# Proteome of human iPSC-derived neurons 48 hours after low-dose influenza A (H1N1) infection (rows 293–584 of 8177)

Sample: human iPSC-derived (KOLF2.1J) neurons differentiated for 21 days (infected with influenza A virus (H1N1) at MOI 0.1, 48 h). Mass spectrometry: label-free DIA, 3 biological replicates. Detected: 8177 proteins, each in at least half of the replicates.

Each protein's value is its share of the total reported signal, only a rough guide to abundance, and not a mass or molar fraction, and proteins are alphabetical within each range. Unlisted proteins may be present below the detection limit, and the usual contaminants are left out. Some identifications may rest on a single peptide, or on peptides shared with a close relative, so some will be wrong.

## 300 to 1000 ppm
L-aminoadipate-semialdehyde dehydrogenase-phosphopantetheinyl transferase (AASDHPPT); Acetyl-CoA acetyltransferase, mitochondrial (ACAT1); Actin, alpha cardiac muscle 1 (ACTC1/ACTA2/ACTA1/…); Alpha-actinin-4 (ACTN4); Alpha-centractin (ACTR1A); Actin-related protein 3 (ACTR3); Alpha-adducin (ADD1); Alcohol dehydrogenase class-3 (ADH5); Aldo-keto reductase family 1 member C2 (AKR1C2/AKR1C1); CD166 antigen (ALCAM); Retinal dehydrogenase 2 (ALDH1A2/ALDH2); Ankyrin-2 (ANK2); Putative annexin A2-like protein (ANXA2P2/ANXA2); Annexin A5 (ANXA5); AP-1 complex subunit beta-1 (AP1B1/AP2B1); AP-2 complex subunit alpha-2 (AP2A2/AP2A1); AP-2 complex subunit mu (AP2M1); AP-2 complex subunit sigma (AP2S1); DNA repair nuclease/redox regulator APEX1 (APEX1); ADP-ribosylation factor-like protein 3 (ARL3); PRA1 family protein 3 (ARL6IP5); ADP-ribosylation factor-like protein 8A (ARL8A).
Actin-related protein 2/3 complex subunit 1A (ARPC1A); Actin-related protein 2/3 complex subunit 2 (ARPC2); Actin-related protein 2/3 complex subunit 3 (ARPC3); V-type proton ATPase 116 kDa subunit a 1 (ATP6V0A1); V-type proton ATPase subunit d 1 (ATP6V0D1); V-type proton ATPase subunit C 1 (ATP6V1C1); Branched-chain-amino-acid aminotransferase, cytosolic (BCAT1); Bleomycin hydrolase (BLMH); Calreticulin (CALR); F-actin-capping protein subunit beta (CAPZB); Cysteine--tRNA ligase, cytoplasmic (CARS1); T-complex protein 1 subunit eta (CCT7); Cell division control protein 42 homolog (CDC42); Cold-inducible RNA-binding protein (CIRBP); Cytoskeleton-associated protein 4 (CKAP4); UMP-CMP kinase (CMPK1); Coatomer subunit alpha (COPA); Coronin-1A (CORO1A); Cytochrome c oxidase subunit 4 isoform 1, mitochondrial (COX4I1); Cellular retinoic acid-binding protein 2 (CRABP2); C-terminal-binding protein 1 (CTBP1/CTBP2); Cathepsin B (CTSB).
Src substrate cortactin (CTTN); Cytochrome c (CYCS); Drebrin (DBN1); N(G),N(G)-dimethylarginine dimethylaminohydrolase 1 (DDAH1); Putative hydrolase DDAH2 (DDAH2); Dolichyl-diphosphooligosaccharide--protein glycosyltransferase 48 kDa subunit (DDOST); ATP-dependent RNA helicase A (DHX9); Dynamin-1-like protein (DNM1L); Destrin (DSTN); Cytoplasmic dynein 1 light intermediate chain 1 (DYNC1LI1); Dynein light chain 1, cytoplasmic (DYNLL1/DYNLL2); Eukaryotic translation initiation factor 5A-2 (EIF5A2/EIF5A/EIF5AL1); S-formylglutathione hydrolase (ESD); Ubiquitin-like FUBI-ribosomal protein eS30 fusion protein (FAU); Farnesyl pyrophosphate synthase (FDPS); Fumarate hydratase, mitochondrial (FH); Peptidyl-prolyl cis-trans isomerase FKBP3 (FKBP3); Glycine--tRNA ligase (GARS1); Ganglioside-induced differentiation-associated protein 1-like 1 (GDAP1L1); Lactoylglutathione lyase (GLO1); Glutaredoxin-3 (GLRX3); Glutamate dehydrogenase 1, mitochondrial (GLUD1/GLUD2).
Guanine nucleotide-binding protein G(q) subunit alpha (GNAQ); Aspartate aminotransferase, cytoplasmic (GOT1); Glypican-2 (GPC2); Histone H1.0 (H1-0); Putative histone H2B type 2-C (H2BC20P/H2BC19P/H2BC17/…); Very-long-chain (3R)-3-hydroxyacyl-CoA dehydratase 3 (HACD3); Hydroxyacylglutathione hydrolase, mitochondrial (HAGH); High mobility group protein B1 (HMGB1/HMGB1P1); Heterogeneous nuclear ribonucleoprotein A0 (HNRNPA0); Heterogeneous nuclear ribonucleoprotein L (HNRNPL); Heterogeneous nuclear ribonucleoprotein U-like protein 2 (HNRNPUL2); Heterochromatin protein 1-binding protein 3 (HP1BP3); 3-hydroxyacyl-CoA dehydrogenase type-2 (HSD17B10); Inactive hydroxysteroid dehydrogenase-like protein 1 (HSDL1); Heat shock 70 kDa protein 12A (HSPA12A); Interleukin enhancer-binding factor 2 (ILF2); Inositol monophosphatase 1 (IMPA1); Importin-5 (IPO5); Inositol-3-phosphate synthase 1 (ISYNA1); KH domain-containing, RNA-binding, signal transduction-associated protein 1 (KHDRBS1); Matrix protein 1 (M) from Influenza A virus; Microtubule-associated protein 6 (MAP6).
Methionine--tRNA ligase, cytoplasmic (MARS1); Moesin (MSN); Mitochondrial carrier homolog 2 (MTCH2); Myelin expression factor 2 (MYEF2); Myosin-10 (MYH10/MYH14); Nucleolin (NCL); Nucleoside diphosphate kinase A (NME1); GTPase NRas (NRAS/HRAS); Obg-like ATPase 1 (OLA1); Ubiquitin thioesterase OTUB1 (OTUB1); Polyadenylate-binding protein 1 (PABPC1/PABPC1L); Platelet-activating factor acetylhydrolase IB subunit beta (PAFAH1B1); Platelet-activating factor acetylhydrolase IB subunit alpha2 (PAFAH1B2); Pyruvate dehydrogenase E1 component subunit alpha, somatic form, mitochondrial (PDHA1/PDHA2); 6-phosphogluconolactonase (PGLS); Glucose 1,6-bisphosphate synthase (PGM2L1); Inorganic pyrophosphatase (PPA1); Serine/threonine-protein phosphatase PP1-alpha catalytic subunit (PPP1CA/PPP1CB/PPP1CC); Protein phosphatase 1 regulatory subunit 7 (PPP1R7); Protein arginine N-methyltransferase 1 (PRMT1); Peroxiredoxin-like 2A (PRXL2A); PC4 and SFRS1-interacting protein (PSIP1).
Proteasome subunit alpha type-1 (PSMA1); Proteasome subunit alpha type-4 (PSMA4); Proteasome subunit alpha type-6 (PSMA6); Proteasome subunit beta type-2 (PSMB2); 26S proteasome regulatory subunit 4 (PSMC1); 26S proteasome regulatory subunit 6A (PSMC3); 26S proteasome regulatory subunit 8 (PSMC5); 26S proteasome non-ATPase regulatory subunit 2 (PSMD2); Serine/threonine-protein phosphatase 2A activator (PTPA); Ras-related protein Rab-3A (RAB3A); Ras-related protein Rap-1b (RAP1B/RAP1A); Arginine--tRNA ligase, cytoplasmic (RARS1); RNA-binding motif protein, X chromosome (RBMX/RBMXL1); Large ribosomal subunit protein uL1 (RPL10A); Large ribosomal subunit protein uL5 (RPL11); Large ribosomal subunit protein uL11 (RPL12); Large ribosomal subunit protein eL15 (RPL15); Large ribosomal subunit protein eL18 (RPL18); Large ribosomal subunit protein eL20 (RPL18A); Large ribosomal subunit protein eL21 (RPL21); Large ribosomal subunit protein eL22 (RPL22); Large ribosomal subunit protein uL23 (RPL23A).
Large ribosomal subunit protein eL24 (RPL24); Large ribosomal subunit protein uL24 (RPL26/RPL26L1); Large ribosomal subunit protein eL28 (RPL28); Large ribosomal subunit protein uL3 (RPL3); Large ribosomal subunit protein eL30 (RPL30); Large ribosomal subunit protein eL31 (RPL31); Large ribosomal subunit protein eL32 (RPL32); Large ribosomal subunit protein uL29 (RPL35); Large ribosomal subunit protein eL8 (RPL7A); Large ribosomal subunit protein uL6 (RPL9); Large ribosomal subunit protein uL10 (RPLP0); Dolichyl-diphosphooligosaccharide--protein glycosyltransferase subunit 1 (RPN1); Small ribosomal subunit protein uS17 (RPS11); Small ribosomal subunit protein uS8 (RPS15A); Small ribosomal subunit protein uS5 (RPS2); Small ribosomal subunit protein uS10 (RPS20); Small ribosomal subunit protein uS12 (RPS23); Small ribosomal subunit protein eS24 (RPS24); Putative ribosomal protein eS26-like (RPS26P11/RPS26); Small ribosomal subunit protein eS28 (RPS28); Small ribosomal subunit protein eS1 (RPS3A); Small ribosomal subunit protein uS2 (RPSA).
Septin-5 (SEPTIN5); Mitochondrial 2-oxoglutarate/malate carrier protein (SLC25A11); Amino acid transporter heavy chain SLC3A2 (SLC3A2); Clathrin coat assembly protein AP180 (SNAP91); Small nuclear ribonucleoprotein Sm D3 (SNRPD3); Small nuclear ribonucleoprotein E (SNRPE); Superoxide dismutase [Cu-Zn] (SOD1); Spectrin alpha chain, non-erythrocytic 1 (SPTAN1); Spectrin beta chain, non-erythrocytic 1 (SPTBN1); Signal recognition particle 14 kDa protein (SRP14); Serine/arginine-rich splicing factor 2 (SRSF2); Serine/arginine-rich splicing factor 4 (SRSF4/SRSF6); Serine/arginine-rich splicing factor 7 (SRSF7); Activated RNA polymerase II transcriptional coactivator p15 (SUB1); Succinate--CoA ligase [ADP-forming] subunit beta, mitochondrial (SUCLA2); Heterogeneous nuclear ribonucleoprotein Q (SYNCRIP); Synaptophysin (SYP); Novel acetylcholine receptor chaperone (TMEM35A); Heat shock protein 75 kDa, mitochondrial (TRAP1); Tripartite motif-containing protein 2 (TRIM2); Transcription intermediary factor 1-beta (TRIM28); Thioredoxin-like protein 1 (TXNL1).
Ubiquitin-conjugating enzyme E2 variant 1 (UBE2V1); Ubiquitin carboxyl-terminal hydrolase 14 (USP14); Vesicle-associated membrane protein-associated protein A (VAPA); Vacuolar protein sorting-associated protein 35 (VPS35); X-ray repair cross-complementing protein 5 (XRCC5); X-ray repair cross-complementing protein 6 (XRCC6).

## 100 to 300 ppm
Medium-chain specific acyl-CoA dehydrogenase, mitochondrial (ACADM); Low molecular weight phosphotyrosine protein phosphatase (ACP1); Rho GDP-dissociation inhibitor 1 (ARHGDIA); ADP-ribosylation factor-like protein 8B (ARL8B); Alpha-tubulin N-acetyltransferase 1 (ATAT1); Bifunctional purine biosynthesis protein ATIC (ATIC); Plasma membrane calcium-transporting ATPase 1 (ATP2B1/ATP2B4); ATP synthase F(0) complex subunit e, mitochondrial (ATP5ME); V-type proton ATPase subunit H (ATP6V1H); Phospholipid-transporting ATPase IA (ATP8A1); Calcium/calmodulin-dependent protein kinase type II subunit beta (CAMK2B); CLIP-associating protein 2 (CLASP2); Ciliary neurotrophic factor receptor subunit alpha (CNTFR); Copine-1 (CPNE1); Cysteine-rich protein 2 (CRIP2); Tyrosine-protein kinase CSK (CSK); Catenin alpha-2 (CTNNA2/CTNNA1); Aspartate--tRNA ligase, cytoplasmic (DARS1); Probable ATP-dependent RNA helicase DDX17 (DDX17).
Delta(24)-sterol reductase (DHCR24); Enoyl-CoA hydratase, mitochondrial (ECHS1); Eukaryotic initiation factor 4A-II (EIF4A2); ELAV-like protein 2 (ELAVL2); Electron transfer flavoprotein subunit alpha, mitochondrial (ETFA); Fatty acid-binding protein, heart (FABP3); Phenylalanine--tRNA ligase beta subunit (FARSB); Tyrosine-protein kinase Fyn (FYN/SRC/YES1); Ganglioside-induced differentiation-associated protein 1 (GDAP1); ATPase GET3 (GET3); Guanine nucleotide-binding protein G(i) subunit alpha-2 (GNAI2); Guanine nucleotide-binding protein G(z) subunit alpha (GNAZ); Glutathione S-transferase omega-1 (GSTO1); Hepatoma-derived growth factor (HDGF); Adenosine 5'-monophosphoramidase HINT1 (HINT1); High mobility group protein HMG-I/HMG-Y (HMGA1); Heterogeneous nuclear ribonucleoprotein H3 (HNRNPH3); Putative heat shock protein HSP 90-beta 4 (HSP90AB4P); Isoleucine--tRNA ligase, cytoplasmic (IARS1).
Kinesin-like protein KIF2A (KIF2A); Protein lin-28 homolog A (LIN28A); Lamin-B1 (LMNB1); Leucine-rich repeat-containing protein 47 (LRRC47); Microtubule-associated protein 4 (MAP4); Mitogen-activated protein kinase 8 (MAPK8); Nascent polypeptide-associated complex subunit alpha, muscle-specific form (NACA); N-acetyl-D-glucosamine kinase (NAGK); Nucleosome assembly protein 1-like 1 (NAP1L1); Neurochondrin (NCDN); NADH dehydrogenase [ubiquinone] 1 alpha subcomplex subunit 13 (NDUFA13); Neuroplastin (NPTN); Sterol-4-alpha-carboxylate 3-dehydrogenase, decarboxylating (NSDHL); Nuclear transport factor 2 (NUTF2); Succinyl-CoA:3-ketoacid coenzyme A transferase 1, mitochondrial (OXCT1); Serine/threonine-protein kinase OSR1 (OXSR1); Serine/threonine-protein kinase PAK 2 (PAK2); Protein-L-isoaspartate(D-aspartate) O-methyltransferase (PCMT1); Inorganic pyrophosphatase 2, mitochondrial (PPA2).
PRA1 family protein 2 (PRAF2); Ribose-phosphate pyrophosphokinase 3 (PRPS1L1/PRPS2/PRPS1); Phosphoserine aminotransferase (PSAT1); Proteasome subunit alpha type-3 (PSMA3); Proteasome subunit beta type-1 (PSMB1); Proteasome subunit beta type-4 (PSMB4); Proteasome subunit beta type-6 (PSMB6); Proteasome subunit beta type-7 (PSMB7); 26S proteasome regulatory subunit 7 (PSMC2); 26S proteasome regulatory subunit 6B (PSMC4); 26S proteasome regulatory subunit 10B (PSMC6); 26S proteasome non-ATPase regulatory subunit 11 (PSMD11); Ras-related protein Rab-18 (RAB18); Ras-related protein Rab-33B (RAB33B); Ras-related protein Rab-6B (RAB6B); RNA-binding protein Raly (RALY); Ribosomal protein uL16-like (RPL10L/RPL10); Putative ribosomal protein uL13-like (RPL13AP3/RPL13A); Large ribosomal subunit protein uL22 (RPL17).
Large ribosomal subunit protein uL14 (RPL23); Large ribosomal subunit protein eL34 (RPL34); Large ribosomal subunit protein eL36 (RPL36); Large ribosomal subunit protein eL38 (RPL38); Large ribosomal subunit protein uL2 (RPL8); Small ribosomal subunit protein eS17 (RPS17); Ribosomal protein eS27-like (RPS27L/RPS27); Small ribosomal subunit protein uS7 (RPS5); RNA-splicing ligase RtcB homolog (RTCB); RuvB-like 1 (RUVBL1); RuvB-like 2 (RUVBL2); Small COPII coat GTPase SAR1B (SAR1B); Septin-2 (SEPTIN2); Protein SET (SET/SETSIP); Sideroflexin-3 (SFXN3); Tricarboxylate transport protein, mitochondrial (SLC25A1); Electrogenic aspartate/glutamate antiporter SLC25A12, mitochondrial (SLC25A12); U1 small nuclear ribonucleoprotein 70 kDa (SNRNP70); Small nuclear ribonucleoprotein Sm D2 (SNRPD2).
Lupus La protein (SSB); Syntaxin-1B (STX1B); Transaldolase (TALDO1); TAR DNA-binding protein 43 (TARDBP); Tubulin-folding cofactor B (TBCB); Transmembrane emp24 domain-containing protein 10 (TMED10); Tropomodulin-2 (TMOD2); Mitochondrial import receptor subunit TOM40 homolog (TOMM40); Mitochondrial import receptor subunit TOM70 (TOMM70); Thioredoxin (TXN); Splicing factor U2AF 65 kDa subunit (U2AF2); Vacuolar protein sorting-associated protein 26A (VPS26A); Tryptophan--tRNA ligase, cytoplasmic (WARS1); Tyrosine--tRNA ligase, cytoplasmic (YARS1); Zinc finger C2HC domain-containing protein 1A (ZC2HC1A).